== Oryza sativa OSJNBa0091P11.6 (Os03g0170300 protein) [A0A0P0VTM9] ==

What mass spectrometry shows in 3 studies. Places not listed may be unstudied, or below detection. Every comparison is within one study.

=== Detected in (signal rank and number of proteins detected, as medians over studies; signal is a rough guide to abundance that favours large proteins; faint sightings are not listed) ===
  seedling [rank 2600 of 4200 (1 study)]
  leaf [rank 3700 of 7700 (2 studies, 3500 to 4000)]
  seed [rank 3800 of 6000 (1 study)]